Title: Glycine max GSTU59, Glutathione S-transferase GST 11

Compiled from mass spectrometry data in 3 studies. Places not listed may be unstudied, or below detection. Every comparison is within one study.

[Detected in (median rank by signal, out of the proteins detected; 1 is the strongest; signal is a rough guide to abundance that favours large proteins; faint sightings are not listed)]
* alternative protein food [no. 1500 of 4300 (1 study)]
* root [no. 1700 of 5500 (1 study)]
* seed [no. 1500 of 3500 (1 study)]

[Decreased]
* roots including hypocotyl of 4-day-old soybean seedlings, cultivar Enrei | flooding (2 days) vs non-flooded, in wild type | 1.6-fold (n=3)